**Cplx1 Complexin-1 in Mus musculus [P63040]**

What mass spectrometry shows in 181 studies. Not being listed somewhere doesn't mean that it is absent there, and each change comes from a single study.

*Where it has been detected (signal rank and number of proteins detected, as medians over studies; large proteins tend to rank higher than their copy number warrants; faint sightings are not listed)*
* hippocampal CA pyramidal cell layer	#84 of 3800 (1 study)
* dentate gyrus granule cell layer	#120 of 3700 (1 study)
* astrocytes	#340 of 6200 (1 study)
* brainstem	#310 of 5000 (2 studies, 200 to 410)
* dentate gyrus	#310 of 4700 (1 study)
* cortex	#330 of 3400 (4 studies, 10 to 460)
* motor cortex	#260 of 2100 (1 study)
* spinal cord	#330 of 3300 (6 studies, 180 to 650)
* olfactory bulb	#470 of 5200 (2 studies, 300 to 640)
* somatosensory cortex	#110 of 250 (1 study)
* cerebellum	#450 of 3400 (13 studies, middle half 240 to 670)
* forebrain	#350 of 1800 (1 study)
* ventral tegmental area	#490 of 3200 (1 study)
* brain	#610 of 4400 (40 studies, middle half 390 to 980)
* cultured hippocampal neurons	#630 of 4400 (1 study)
* cerebral cortex	#670 of 4800 (14 studies, middle half 370 to 1000)
* hippocampus	#630 of 4100 (45 studies, middle half 470 to 1100)
* frontal cortex	#650 of 4200 (3 studies, 190 to 750)
* midbrain	#720 of 5100 (1 study)
* striatum	#720 of 4900 (10 studies, middle half 490 to 880)
* thalamus	#770 of 5200 (2 studies, 600 to 940)
* cortico-hippocampal neurons	#750 of 3800 (1 study)
* mixed forebrain culture	#710 of 3300 (1 study)
* hypothalamus	#800 of 3900 (7 studies, 140 to 2800)
* dorsal root ganglion	#1100 of 6600 (2 studies, 790 to 1400)
* corpus callosum	#990 of 5100 (2 studies, 380 to 1600)
* neuroblastoma tumor	#1300 of 8200 (2 studies, 930 to 1800)
* nucleus accumbens	#620 of 1700 (4 studies, 310 to 740)
* hippocampal neurons	#1400 of 8000 (1 study)
* Purkinje cells	#830 of 2600 (1 study)
* cortical neurons (Mus musculus with West Nile virus)	#1400 of 4800 (1 study)
* medial forebrain bundle	#760 of 1500 (1 study)
* prefrontal cortex	#1500 of 5600 (4 studies, 340 to 1600)
* caudate putamen	#780 of 1500 (1 study)
* cortical neurons	#1600 of 5500 (7 studies, 430 to 3800)
* ventral mesencephalon	#880 of 1500 (1 study)
* retina	#1700 of 4500 (4 studies, 1400 to 2000)
* sciatic nerve	#2300 of 6400 (5 studies, 950 to 3000)
* circle of Willis	#2500 of 4000 (1 study)
* primary neurons	#5000 of 9200 (1 study)
* hippocampal graft (Homo sapiens with Mus musculus)	#4600 of 7600 (1 study)
* large intestine	#4600 of 7300 (1 study)

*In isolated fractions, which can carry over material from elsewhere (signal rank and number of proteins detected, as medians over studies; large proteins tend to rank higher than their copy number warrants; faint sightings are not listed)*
* brain, synaptoneurosomes	#230 of 4300 (1 study)
* cortical neuron neurites, neurites	#300 of 4500 (1 study)
* cortical neuron soma, soma	#340 of 5800 (1 study)
* brain, synaptic vesicles	#390 of 3100 (1 study)
* hippocampus, synaptosomes	#470 of 3700 (2 studies, 460 to 470)
* brain, mitochondria	#400 of 2700 (2 studies, 340 to 470)
* inferior colliculus, synaptosome-enriched P2 fraction	#540 of 4700 (1 study)
* striatum, synaptosomes	#740 of 7800 (1 study)
* cerebral cortex, synaptoneurosomes	#730 of 5500 (2 studies, 370 to 1100)
* hippocampus, soluble fraction	#400 of 1500 (1 study)
* spinal cord, insoluble fraction	#840 of 3800 (1 study)
* cerebral cortex, cytosol	#2100 of 8200 (1 study)

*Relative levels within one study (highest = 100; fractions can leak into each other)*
* cerebellum 100, kidney 63, telencephalon 53, skeletal muscle 39, down to liver 31
* brain 100, liver 11, kidney 8
* brain 100, subcutaneous white adipose tissue 2, large intestine 1, stomach 1
* dorsal spinal cord 100, dorsal root ganglion 58, sciatic nerve 19
* tectum 100, frontal cortex 77, striatum 76, hippocampus 74, down to septum 46

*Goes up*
* 4 weeks vs 1 week of age — brain of C57BL/6J mice — 5-fold (n=9)

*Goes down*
* heterozygous Chchd10 mutant knock-in vs wild type — heart tissue of mice — 1.5-fold (n=4)
* R6/2 vs non-carrier, both with astrocyte-targeted ZFP — striatum of mice — 2.4-fold (n=3)

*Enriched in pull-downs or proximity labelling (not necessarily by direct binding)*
* astrocyte TurboID pull-down vs tdTomato control pull-down, both LPS-injected — streptavidin pull-downs of biotinylated proteins from cortex of adult mice with astrocyte-specific AAV expression — 7.2-fold (n=3)
* TH-Cre;Rosa26-TurboID biotinylated-protein pull-down vs wild-type without TurboID — streptavidin pull-downs from brainstem of adult mice — 2.2-fold (n=3)
* APEX2-CDK3 proximity labeling vs control AAV — biotin-phenol proximity-labeled streptavidin pull-downs from AAV-infected primary mouse cortical neurons — 11-fold (n=3)
* Advillin-Cre TurboID vs Cre-negative control, both given biotin water — streptavidin pull-downs from L3-L5 dorsal root ganglia of adult mice fed biotin water — 23-fold (n=8)
* anti-IgLON5 antibody-induced IgLON5 cluster proximity labeling vs control IgG labeling — primary hippocampal neurons from wild-type neonatal mice cultured to DIV12, biotinylated by antibody-guided proximity labeling — 2.9-fold (n=4)
* Advillin-Cre TurboID vs Cre-negative control, both given biotin water — streptavidin pull-downs from plantar paw skin of adult mice fed biotin water — quantified only in TurboID peripheral terminals (n=9)
* PSD-targeted TurboID vs no TurboID — streptavidin pull-downs from somatosensory cortex of Tlx3-Cre mice (layer 5 IT neurons) — 7.2-fold (n=2)
* PSD-targeted TurboID vs no TurboID — streptavidin pull-downs from somatosensory cortex of Sim1-Cre mice (layer 5 PT neurons) — 10-fold (n=2)
* APEX2 labeling vs APEX2-negative control — streptavidin pull-downs from striatum of adult mice with APEX2 expressed in dopaminergic neurons — quantified only in Str APEX2 (n=4)
* Anxa1-Cre APEX2 pull-down vs Cre-negative control, Lrrk2 G2019S vehicle — streptavidin pull-downs of APEX2-biotinylated proteins from the striatum of adult mice with Anxa1-Cre-targeted dopamine axons — 11-fold (n=3)

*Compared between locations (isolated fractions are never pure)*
* dorsal spinal cord vs dorsal root ganglia — Mus musculus — 1.7-fold higher (n=6)
* kidney vs brain — Mus musculus — 13-fold lower (n=2)
* liver vs kidney — Mus musculus — 2.1-fold lower (n=4)
* liver vs brain — Mus musculus — 8.9-fold lower (n=2)
* telencephalon vs cerebellum — Mus musculus — 1.8-fold lower (n=4)